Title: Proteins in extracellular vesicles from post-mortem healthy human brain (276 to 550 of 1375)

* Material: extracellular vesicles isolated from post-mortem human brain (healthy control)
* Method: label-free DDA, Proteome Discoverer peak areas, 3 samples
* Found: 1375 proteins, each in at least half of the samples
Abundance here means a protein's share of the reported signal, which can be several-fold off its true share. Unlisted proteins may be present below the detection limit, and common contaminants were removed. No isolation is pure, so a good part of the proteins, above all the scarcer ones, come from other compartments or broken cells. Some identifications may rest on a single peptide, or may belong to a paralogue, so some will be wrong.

CB1 cannabinoid receptor-interacting protein 1 (CNRIP1): 540 ppm; Ras-related protein Rab-5A (RAB5A): 540 ppm, usual location: cell membrane and early endosome membrane; Carbonyl reductase [NADPH] 1 (CBR1): 540 ppm, usual location: cytoplasm; Immunoglobulin kappa constant (IGKC): 530 ppm, usual location: secreted and cell membrane; Immunoglobulin heavy constant gamma 3 (IGHG3): 530 ppm, usual location: secreted and cell membrane; Synaptic vesicle glycoprotein 2A (SV2A): 530 ppm, usual location: presynapse and cytoplasmic vesicle; Heat shock 70 kDa protein 12A (HSPA12A): 530 ppm, usual location: cytoplasm and nucleus; Haptoglobin (HP): 530 ppm, usual location: secreted; Synaptotagmin-7 (SYT7): 530 ppm, usual location: cell membrane and presynaptic cell membrane; Septin-10 (SEPTIN10): 520 ppm, usual location: cytoplasm and cytoskeleton; Hexokinase-1 (HK1): 520 ppm, usual location: mitochondrion and cytoplasm; Neural cell adhesion molecule 2 (NCAM2): 520 ppm, usual location: cell membrane; Synaptophysin (SYP): 520 ppm, usual location: cytoplasmic vesicle and secretory vesicle; Cytoplasmic FMR1-interacting protein 1 (CYFIP1): 520 ppm, usual location: cytoplasm and perinuclear region; Reticulon-1 (RTN1): 520 ppm, usual location: endoplasmic reticulum and Golgi; Ras-related protein Ral-A (RALA): 510 ppm, usual location: cell membrane and cleavage furrow; Annexin A1 (ANXA1): 510 ppm, usual location: nucleus and cytoplasm; Mitogen-activated protein kinase 3 (MAPK3): 510 ppm, usual location: cytoplasm and nucleus; Heat shock protein 105 kDa (HSPH1): 510 ppm, usual location: cytoplasm; Neurocan core protein (NCAN): 510 ppm, usual location: secreted; Radixin (RDX): 510 ppm, usual location: cell membrane and cytoplasm; Moesin (MSN): 500 ppm, usual location: cell membrane and cytoplasm; Copine-6 (CPNE6): 500 ppm, usual location: cytoplasm and cell membrane; Hsc70-interacting protein (ST13): 500 ppm, usual location: cytoplasm; Rho-related GTP-binding protein RhoC (RHOC): 500 ppm, usual location: cell membrane and cleavage furrow.
Glutathione S-transferase P (GSTP1): 500 ppm, usual location: cytoplasm and mitochondrion; Synaptojanin-1 (SYNJ1): 500 ppm, usual location: cytoplasm and perinuclear region; Glutamate dehydrogenase 1, mitochondrial (GLUD1): 490 ppm, usual location: mitochondrion and endoplasmic reticulum; V-type proton ATPase subunit S1 (ATP6AP1): 490 ppm, seen in 2 of 3, usual location: endoplasmic reticulum and cytoplasmic vesicle; Sodium/potassium-transporting ATPase subunit beta-2 (ATP1B2): 490 ppm, usual location: cell membrane; Adenosylhomocysteinase (AHCY): 480 ppm, usual location: cytoplasm and melanosome; Reticulon-4 (RTN4): 480 ppm, usual location: endoplasmic reticulum and cell membrane; Ras-related protein Rab-4B (RAB4B): 480 ppm, usual location: cell membrane and early endosome membrane; Immunoglobulin heavy constant alpha 2 (IGHA2): 480 ppm, usual location: secreted and cell membrane; Choline transporter-like protein 2 (SLC44A2): 480 ppm, usual location: cell membrane and mitochondrion; Ras-related protein Ral-B (RALB): 480 ppm, usual location: cell membrane and midbody; Adenylyl cyclase-associated protein 1 (CAP1): 480 ppm, usual location: cell membrane; Nucleoside diphosphate kinase B (NME2): 480 ppm, usual location: cytoplasm and cell projection; Copine-3 (CPNE3): 470 ppm, usual location: nucleus and cytoplasm; Profilin-2 (PFN2): 470 ppm, usual location: cytoplasm and cytoskeleton; F-actin-capping protein subunit alpha-2 (CAPZA2): 470 ppm; ATP-dependent 6-phosphofructokinase, platelet type (PFKP): 470 ppm, usual location: cytoplasm; Phospholipid phosphatase 3 (PLPP3): 460 ppm, usual location: cell membrane and basolateral cell membrane; EH domain-containing protein 3 (EHD3): 460 ppm, usual location: recycling endosome membrane and cell membrane; 6-phosphogluconate dehydrogenase, decarboxylating (PGD): 460 ppm, usual location: cytoplasm; Microtubule-associated protein 1 light chain 3 alpha (MAP1LC3A): 460 ppm, usual location: cytoplasmic vesicle and autophagosome membrane; Copine-8 (CPNE8): 450 ppm; Copine-9 (CPNE9): 450 ppm; FXYD domain-containing ion transport regulator 6 (FXYD6): 440 ppm, usual location: cell membrane; Immunoglobulin heavy constant gamma 4 (IGHG4): 440 ppm, usual location: secreted and cell membrane.
Ubiquitin carboxyl-terminal hydrolase isozyme L1 (UCHL1): 440 ppm, usual location: cytoplasm and endoplasmic reticulum; Copine-7 (CPNE7): 430 ppm, usual location: cytoplasm and nucleus; Peroxiredoxin-5, mitochondrial (PRDX5): 430 ppm, usual location: mitochondrion and cytoplasm; Band 4.1-like protein 1 (EPB41L1): 420 ppm, usual location: cytoplasm and cytoskeleton; Immunoglobulin heavy constant gamma 2 (IGHG2): 420 ppm, usual location: secreted and cell membrane; ATP-dependent 6-phosphofructokinase, liver type (PFKL): 410 ppm, usual location: cytoplasm; Dynamin-3 (DNM3): 410 ppm, usual location: cytoplasm and cytoskeleton; Neurofascin (NFASC): 410 ppm, usual location: cell membrane and cell junction; Alpha-centractin (ACTR1A): 410 ppm, usual location: cytoplasm and cytoskeleton; Neurochondrin (NCDN): 400 ppm, usual location: cytoplasm and cytosol; UTP--glucose-1-phosphate uridylyltransferase (UGP2): 400 ppm, usual location: cytoplasm; Stress-induced-phosphoprotein 1 (STIP1): 400 ppm, usual location: cytoplasm and nucleus; Rho-related GTP-binding protein RhoB (RHOB): 400 ppm, usual location: late endosome membrane and cell membrane; Prostaglandin-H2 D-isomerase (PTGDS): 400 ppm, usual location: rough endoplasmic reticulum and nucleus; Protein-arginine deiminase type-2 (PADI2): 390 ppm, usual location: cytoplasm; Tropomodulin-2 (TMOD2): 390 ppm, usual location: cytoplasm and cytoskeleton; Bleomycin hydrolase (BLMH): 390 ppm, usual location: cytoplasm and cytoplasmic granule; Protein S100-A1 (S100A1): 380 ppm, usual location: cytoplasm and sarcoplasmic reticulum; Epoxide hydrolase 1 (EPHX1): 380 ppm, usual location: microsome membrane and endoplasmic reticulum; Gamma-adducin (ADD3): 380 ppm, usual location: cytoplasm and cytoskeleton; CYFIP-related Rac1 interactor B (CYRIB): 380 ppm, usual location: membrane and mitochondrion; Microtubule-associated protein 1 light chain 3 beta 2 (MAP1LC3B2): 380 ppm, usual location: cytoplasmic vesicle and autophagosome membrane; Carbonic anhydrase 2 (CA2): 380 ppm, usual location: cytoplasm and cell membrane; CD9 antigen (CD9): 380 ppm, usual location: cell membrane and membrane; V-type proton ATPase subunit d 1 (ATP6V0D1): 380 ppm, usual location: membrane and lysosome.
Limbic system-associated membrane protein (LSAMP): 380 ppm, usual location: cell membrane; Guanine nucleotide-binding protein subunit alpha-11 (GNA11): 370 ppm, usual location: cell membrane and cytoplasm; Beta-synuclein (SNCB): 370 ppm, usual location: cytoplasm; Charged multivesicular body protein 4b (CHMP4B): 370 ppm, usual location: cytoplasm and cytosol; Vacuolar protein sorting-associated protein 35 (VPS35): 370 ppm, usual location: cytoplasm and membrane; Ubiquitin-conjugating enzyme E2 L3 (UBE2L3): 360 ppm, usual location: nucleus and cytoplasm; Desmoplakin (DSP): 350 ppm, usual location: cell junction and desmosome; Neutral amino acid transporter A (SLC1A4): 350 ppm, usual location: membrane and melanosome; Septin-9 (SEPTIN9): 350 ppm, usual location: cytoplasm and cytoskeleton; Gamma-soluble NSF attachment protein (NAPG): 350 ppm, usual location: membrane and Golgi; CD82 antigen (CD82): 350 ppm, usual location: cell membrane and cytoplasmic vesicle; Plexin-A4 (PLXNA4): 350 ppm, usual location: cell membrane; Neuronal growth regulator 1 (NEGR1): 340 ppm, usual location: cell membrane; Glutathione S-transferase Mu 4 (GSTM4): 340 ppm, usual location: cytoplasm; Protein kinase C alpha type (PRKCA): 340 ppm, usual location: cytoplasm and cell membrane; Leucine-rich repeat-containing protein 57 (LRRC57): 340 ppm, usual location: membrane; Peroxiredoxin-6 (PRDX6): 340 ppm, usual location: cytoplasm and lysosome; Aspartate aminotransferase, mitochondrial (GOT2): 340 ppm, usual location: mitochondrion and cell membrane; Tissue factor (F3): 340 ppm, usual location: membrane and secreted; Serine/threonine-protein phosphatase 2B catalytic subunit beta isoform (PPP3CB): 340 ppm, usual location: cytoplasm; 5'-nucleotidase (NT5E): 330 ppm, usual location: cell membrane; Ras-related protein M-Ras (MRAS): 330 ppm, usual location: cell membrane; Proteasome subunit beta type-4 (PSMB4): 330 ppm, usual location: cytoplasm and nucleus; Metabotropic glutamate receptor 3 (GRM3): 330 ppm, usual location: cell membrane; EH domain-containing protein 1 (EHD1): 330 ppm, usual location: recycling endosome membrane and early endosome membrane.
Voltage-dependent calcium channel subunit alpha-2/delta-1 (CACNA2D1): 330 ppm, usual location: membrane and cell membrane; Pyridoxal kinase (PDXK): 330 ppm, usual location: cytoplasm and cytosol; Plexin-A1 (PLXNA1): 320 ppm, usual location: cell membrane; AP-2 complex subunit sigma (AP2S1): 320 ppm, usual location: cell membrane and membrane; Glycerophosphocholine cholinephosphodiesterase ENPP6 (ENPP6): 320 ppm, usual location: cell membrane; Serine/threonine-protein kinase PAK 1 (PAK1): 320 ppm, usual location: cytoplasm and cell junction; Serine/threonine-protein phosphatase 2A catalytic subunit alpha isoform (PPP2CA): 320 ppm, usual location: cytoplasm and nucleus; Putative hydrolase DDAH2 (DDAH2): 320 ppm, usual location: cytoplasm and mitochondrion; Protein S100-B (S100B): 320 ppm, usual location: cytoplasm and nucleus; Peptidyl-prolyl cis-trans isomerase NIMA-interacting 1 (PIN1): 320 ppm, usual location: nucleus and cytoplasm; Catenin alpha-1 (CTNNA1): 310 ppm, usual location: cytoplasm and cytoskeleton; Obg-like ATPase 1 (OLA1): 310 ppm, usual location: cytoplasm and nucleus; Myeloid-associated differentiation marker (MYADM): 310 ppm, usual location: membrane; Phospholipid scramblase 4 (PLSCR4): 310 ppm, usual location: cell membrane and nucleus; Proteasome subunit alpha type-7 (PSMA7): 310 ppm, usual location: cytoplasm and nucleus; Neurogranin (NRGN): 310 ppm; Histone H4 (H4C1): 310 ppm, usual location: nucleus and chromosome; Voltage-gated potassium channel subunit beta-2 (KCNAB2): 310 ppm, usual location: cytoplasm and membrane; Copine-4 (CPNE4): 300 ppm; Secernin-1 (SCRN1): 300 ppm, usual location: cytoplasm; Gamma-aminobutyric acid type B receptor subunit 1 (GABBR1): 300 ppm, usual location: cell membrane and postsynaptic cell membrane; Alpha-aminoadipic semialdehyde dehydrogenase (ALDH7A1): 300 ppm, usual location: cytoplasm and cytosol; Glutathione S-transferase omega-1 (GSTO1): 300 ppm, usual location: cytoplasm and cytosol; Ankyrin-3 (ANK3): 300 ppm, usual location: cytoplasm and cytoskeleton; Immunoglobulin lambda constant 2 (IGLC2): 300 ppm, usual location: secreted and cell membrane.
Glycogen phosphorylase, muscle form (PYGM): 300 ppm; cAMP-dependent protein kinase type II-alpha regulatory subunit (PRKAR2A): 300 ppm, usual location: cytoplasm and cell membrane; Alpha-1-syntrophin (SNTA1): 300 ppm, usual location: cell membrane and sarcolemma; Tripartite motif-containing protein 2 (TRIM2): 300 ppm, usual location: cytoplasm; Atlastin-1 (ATL1): 300 ppm, usual location: endoplasmic reticulum and Golgi; Septin-4 (SEPTIN4): 300 ppm, usual location: cytoplasm and cell projection; Electrogenic sodium bicarbonate cotransporter 1 (SLC4A4): 300 ppm, usual location: basolateral cell membrane and cell membrane; cAMP-dependent protein kinase catalytic subunit beta (PRKACB): 290 ppm, usual location: cytoplasm and cell membrane; cAMP-dependent protein kinase catalytic subunit alpha (PRKACA): 290 ppm, usual location: cytoplasm and cell membrane; Glyoxylate reductase/hydroxypyruvate reductase (GRHPR): 290 ppm; Actin-related protein 3 (ACTR3): 290 ppm, usual location: cytoplasm and cytoskeleton; Serine/threonine-protein kinase PAK 3 (PAK3): 290 ppm, usual location: cytoplasm; Glutathione S-transferase Mu 3 (GSTM3): 290 ppm, usual location: cytoplasm; Membrane protein MLC1 (MLC1): 290 ppm, usual location: membrane and cell membrane; S-formylglutathione hydrolase (ESD): 290 ppm, usual location: cytoplasm and cytoplasmic vesicle; Tyrosine-protein phosphatase non-receptor type substrate 1 (SIRPA): 290 ppm, usual location: membrane; Amine oxidase [flavin-containing] B (MAOB): 280 ppm, usual location: mitochondrion; Beta-centractin (ACTR1B): 280 ppm, usual location: cytoplasm and cytoskeleton; Apolipoprotein B-100 (APOB): 280 ppm, seen in 2 of 3, usual location: cytoplasm and secreted; Hyaluronan and proteoglycan link protein 2 (HAPLN2): 280 ppm, usual location: secreted and extracellular space; Glutathione S-transferase Mu 2 (GSTM2): 280 ppm, usual location: cytoplasm; Fatty acid-binding protein 5 (FABP5): 280 ppm, seen in 2 of 3, usual location: cytoplasm and nucleus; Lysosome-associated membrane glycoprotein 1 (LAMP1): 280 ppm, usual location: lysosome and endosome membrane; Fascin (FSCN1): 270 ppm, usual location: cytoplasm and cytosol; Sodium/calcium exchanger 2 (SLC8A2): 270 ppm, usual location: cell membrane and basolateral cell membrane.
Ras-related protein R-Ras (RRAS): 270 ppm, usual location: cell membrane; Beta-adducin (ADD2): 270 ppm, usual location: cytoplasm and cytoskeleton; Transgelin-3 (TAGLN3): 270 ppm; Calnexin (CANX): 270 ppm, usual location: endoplasmic reticulum and mitochondrion; GTP:AMP phosphotransferase AK3, mitochondrial (AK3): 270 ppm, seen in 2 of 3, usual location: mitochondrion; Proteasome subunit alpha type-2 (PSMA2): 270 ppm, usual location: cytoplasm and nucleus; Eukaryotic initiation factor 4A-II (EIF4A2): 270 ppm; Neuroblast differentiation-associated protein AHNAK (AHNAK): 270 ppm, usual location: nucleus; V-type proton ATPase 16 kDa proteolipid subunit c (ATP6V0C): 270 ppm, seen in 2 of 3, usual location: cytoplasmic vesicle and clathrin-coated vesicle membrane; Proline-rich transmembrane protein 2 (PRRT2): 270 ppm, seen in 2 of 3, usual location: cell membrane and presynaptic cell membrane; Spectrin beta chain, erythrocytic (SPTB): 270 ppm, usual location: cytoplasm and cytoskeleton; Thiol S-methyltransferase TMT1A (TMT1A): 270 ppm, usual location: lipid droplet and endoplasmic reticulum; Copine-2 (CPNE2): 270 ppm, usual location: cytoplasm and nucleus; F-actin-capping protein subunit alpha-1 (CAPZA1): 270 ppm, usual location: cytoplasm and cytoskeleton; Oxidation resistance protein 1 (OXR1): 260 ppm, usual location: mitochondrion; Catenin delta-2 (CTNND2): 260 ppm, usual location: nucleus and cell junction; Gamma-synuclein (SNCG): 260 ppm, usual location: cytoplasm and perinuclear region; V-type proton ATPase subunit D (ATP6V1D): 260 ppm, usual location: membrane and cytoplasmic vesicle; Protein kinase C beta type (PRKCB): 260 ppm, usual location: cytoplasm and nucleus; Protein disulfide-isomerase A3 (PDIA3): 260 ppm, usual location: endoplasmic reticulum and melanosome; 4-aminobutyrate aminotransferase, mitochondrial (ABAT): 260 ppm, usual location: mitochondrion; Serine/threonine-protein phosphatase PP1-beta catalytic subunit (PPP1CB): 260 ppm, usual location: cytoplasm and nucleus; Lysosome-associated membrane glycoprotein 2 (LAMP2): 260 ppm, usual location: lysosome and endosome membrane; Neuromodulin (GAP43): 250 ppm, seen in 2 of 3, usual location: cell membrane and cell projection; Abl interactor 2 (ABI2): 250 ppm, seen in 2 of 3, usual location: cytoplasm and nucleus.
Metabotropic glutamate receptor 2 (GRM2): 250 ppm, usual location: cell membrane and synapse; Fatty acid synthase (FASN): 250 ppm, usual location: cytoplasm and melanosome; Phosphoglucomutase-1 (PGM1): 250 ppm, usual location: cytoplasm; P2X purinoceptor 7 (P2RX7): 250 ppm, usual location: cell membrane; Ras-related protein Rab-11B (RAB11B): 250 ppm, usual location: recycling endosome membrane and cytoplasmic vesicle; Integrin beta-1 (ITGB1): 250 ppm, usual location: cell membrane and cell projection; Gelsolin (GSN): 250 ppm, usual location: cytoplasm and cytoskeleton; Ras-related protein R-Ras2 (RRAS2): 250 ppm, usual location: cell membrane and Golgi; CYFIP-related Rac1 interactor A (CYRIA): 250 ppm, usual location: membrane; Ras-related protein Rab-11A (RAB11A): 240 ppm, usual location: cell membrane and endosome membrane; Protein phosphatase 1 regulatory subunit 7 (PPP1R7): 240 ppm, usual location: nucleus; Ras-related protein Rab-31 (RAB31): 240 ppm, usual location: Golgi and early endosome; Receptor-type tyrosine-protein phosphatase alpha (PTPRA): 240 ppm, usual location: cell membrane and cell junction; Na(+)/H(+) exchange regulatory cofactor NHE-RF2 (NHERF2): 240 ppm, seen in 2 of 3, usual location: endomembrane system and nucleus; Sodium- and chloride-dependent GABA transporter 1 (SLC6A1): 240 ppm, seen in 2 of 3, usual location: cell membrane and presynapse; Prolyl endopeptidase (PREP): 240 ppm, usual location: cytoplasm; Aconitate hydratase, mitochondrial (ACO2): 240 ppm, usual location: mitochondrion; Syntaxin-12 (STX12): 240 ppm, usual location: endosome membrane and Golgi; Clusterin (CLU): 240 ppm, usual location: secreted and cytoplasm; T-complex protein 1 subunit beta (CCT2): 240 ppm, usual location: cytoplasm; Tumor protein p63-regulated gene 1-like protein (TPRG1L): 240 ppm, usual location: cytoplasmic vesicle and secretory vesicle; Glucose 1,6-bisphosphate synthase (PGM2L1): 240 ppm, usual location: cytoplasm and cytosol; Protein NDRG1 (NDRG1): 240 ppm, usual location: cytoplasm and cytosol; Destrin (DSTN): 240 ppm; Poly(rC)-binding protein 1 (PCBP1): 240 ppm, usual location: nucleus and cytoplasm.
G-protein coupled receptor 37-like 1 (GPR37L1): 240 ppm, usual location: cell membrane and cell projection; Hyaluronan and proteoglycan link protein 1 (HAPLN1): 240 ppm, usual location: secreted and extracellular space; Peroxiredoxin-like 2A (PRXL2A): 240 ppm, usual location: cytoplasm and secreted; Plectin (PLEC): 240 ppm, usual location: cytoplasm and cytoskeleton; Inositol monophosphatase 1 (IMPA1): 230 ppm, usual location: cytoplasm; Actin-related protein 2/3 complex subunit 4 (ARPC4): 230 ppm, usual location: cytoplasm and cytoskeleton; Cytochrome c (CYCS): 230 ppm, usual location: mitochondrion; Coxsackievirus and adenovirus receptor (CXADR): 230 ppm, usual location: cell membrane and basolateral cell membrane; Band 4.1-like protein 2 (EPB41L2): 230 ppm, usual location: cytoplasm and cytoskeleton; Zinc-alpha-2-glycoprotein (AZGP1): 230 ppm, usual location: secreted; Serine/threonine-protein phosphatase PP1-gamma catalytic subunit (PPP1CC): 230 ppm, usual location: cytoplasm and nucleus; Serine/threonine-protein phosphatase PP1-alpha catalytic subunit (PPP1CA): 230 ppm, usual location: cytoplasm and nucleus; Integrin beta-8 (ITGB8): 230 ppm, usual location: cell membrane; Actin-binding protein WASF1 (WASF1): 230 ppm, usual location: cytoplasm and cytoskeleton; Serine/threonine-protein phosphatase 2A activator (PTPA): 230 ppm, usual location: cytoplasm and nucleus; Glutathione S-transferase Mu 5 (GSTM5): 220 ppm, usual location: cytoplasm; Neuronal pentraxin-1 (NPTX1): 220 ppm, usual location: secreted and cytoplasmic vesicle; Unconventional myosin-Va (MYO5A): 220 ppm; Vesicle-associated membrane protein-associated protein A (VAPA): 220 ppm, seen in 2 of 3, usual location: endoplasmic reticulum and cell membrane; Kinesin-1 heavy chain (KIF5B): 220 ppm, usual location: cytoplasm and cytoskeleton; Phosphatidylinositol transfer protein alpha isoform (PITPNA): 220 ppm, usual location: cytoplasm and nucleus; Heat shock 70 kDa protein 4L (HSPA4L): 220 ppm, usual location: cytoplasm and nucleus; Synaptic vesicle glycoprotein 2B (SV2B): 220 ppm, usual location: cytoplasmic vesicle and secretory vesicle; Glycogen phosphorylase, liver form (PYGL): 220 ppm, usual location: cytoplasm and cytosol; Carbonic anhydrase 1 (CA1): 220 ppm, usual location: cytoplasm.
Creatine kinase U-type, mitochondrial (CKMT1A): 210 ppm, usual location: mitochondrion; Ephrin type-A receptor 4 (EPHA4): 210 ppm, usual location: cell membrane and cell projection; Actin-related protein 3B (ACTR3B): 210 ppm, usual location: cytoplasm and cytoskeleton; Alpha-actinin-1 (ACTN1): 210 ppm, usual location: cytoplasm and cytoskeleton; Kinesin heavy chain isoform 5C (KIF5C): 210 ppm, usual location: cytoplasm and cytoskeleton; Alcohol dehydrogenase class-3 (ADH5): 210 ppm, usual location: cytoplasm; Proteasome subunit beta type-3 (PSMB3): 210 ppm, usual location: cytoplasm and nucleus; Epidermal growth factor receptor (EGFR): 210 ppm, usual location: cell membrane and endoplasmic reticulum; Bifunctional phosphoribosylaminoimidazole carboxylase/phosphoribosylaminoimidazole succinocarboxamide synthetase (PAICS): 210 ppm; Acyl-coenzyme A thioesterase MBLAC2 (MBLAC2): 210 ppm, usual location: endoplasmic reticulum and cell membrane; Coronin-1A (CORO1A): 210 ppm, usual location: cytoplasm and cytoskeleton; Aldehyde dehydrogenase, mitochondrial (ALDH2): 210 ppm, usual location: mitochondrion; Cysteine and glycine-rich protein 1 (CSRP1): 210 ppm, seen in 2 of 3, usual location: nucleus; Methanethiol oxidase (SELENBP1): 210 ppm, usual location: nucleus and cytoplasm; Histone H3.3 (H3-3A): 210 ppm, usual location: nucleus and chromosome; Spectrin beta chain, non-erythrocytic 4 (SPTBN4): 210 ppm, usual location: cytoplasm and cytoskeleton; Alpha-actinin-4 (ACTN4): 200 ppm, usual location: nucleus and cytoplasm; T-complex protein 1 subunit gamma (CCT3): 200 ppm, usual location: cytoplasm; Sodium/potassium-transporting ATPase subunit beta-3 (ATP1B3): 200 ppm, usual location: apical cell membrane and basolateral cell membrane; T-complex protein 1 subunit theta (CCT8): 200 ppm, usual location: cytoplasm and cytoskeleton; Serotransferrin (TF): 200 ppm, usual location: secreted; Chronophin (PDXP): 200 ppm, usual location: cytoplasm and cytosol; Phytanoyl-CoA hydroxylase-interacting protein-like (PHYHIPL): 200 ppm, seen in 2 of 3; Aldo-keto reductase family 1 member B1 (AKR1B1): 200 ppm, usual location: cytoplasm; Tubulin polymerization-promoting protein family member 3 (TPPP3): 200 ppm, usual location: cytoplasm and cytoskeleton.
Ubiquitin carboxyl-terminal hydrolase 14 (USP14): 200 ppm, usual location: cytoplasm and cell membrane; Endophilin-A2 (SH3GL1): 200 ppm, usual location: cytoplasm and early endosome membrane; IST1 homolog (IST1): 190 ppm, usual location: cytoplasmic vesicle and cytoplasm; T-complex protein 1 subunit zeta (CCT6A): 190 ppm, usual location: cytoplasm; Glia maturation factor beta (GMFB): 190 ppm; F-actin-capping protein subunit beta (CAPZB): 190 ppm, usual location: cytoplasm and cytoskeleton; Synaptoporin (SYNPR): 190 ppm, usual location: cytoplasmic vesicle and secretory vesicle; Paralemmin-1 (PALM): 190 ppm, usual location: cell membrane and cell projection; Sarcoplasmic/endoplasmic reticulum calcium ATPase 2 (ATP2A2): 190 ppm, usual location: endoplasmic reticulum and sarcoplasmic reticulum membrane; Protein tweety homolog 3 (TTYH3): 190 ppm, usual location: cell membrane; Ras-related protein Rab-22A (RAB22A): 190 ppm, usual location: endosome membrane and cell membrane; Tenascin-R (TNR): 190 ppm, usual location: secreted and extracellular space; Calcium-dependent secretion activator 1 (CADPS): 190 ppm, usual location: synapse and cytoplasmic vesicle; T-complex protein 1 subunit epsilon (CCT5): 190 ppm, usual location: cytoplasm and cytoskeleton; Regulator of G-protein signaling 6 (RGS6): 190 ppm, usual location: cytoplasm and cytosol; Cytosolic 10-formyltetrahydrofolate dehydrogenase (ALDH1L1): 190 ppm, usual location: cytoplasm and cytosol; Phosphoserine aminotransferase (PSAT1): 190 ppm; T-complex protein 1 subunit alpha (TCP1): 190 ppm, usual location: cytoplasm and cytosol; S-adenosylhomocysteine hydrolase-like protein 1 (AHCYL1): 190 ppm, usual location: endoplasmic reticulum and cytoplasm; Calpain-5 (CAPN5): 190 ppm; Proteasome subunit alpha type-4 (PSMA4): 190 ppm, usual location: cytoplasm and nucleus; Calpain-1 catalytic subunit (CAPN1): 190 ppm, usual location: cytoplasm and cell membrane; PH and SEC7 domain-containing protein 3 (PSD3): 190 ppm, usual location: cell membrane and cell projection; Structural maintenance of chromosomes protein 4 (SMC4): 190 ppm, seen in 2 of 3, usual location: nucleus and cytoplasm; Acid ceramidase (ASAH1): 190 ppm, usual location: lysosome and secreted.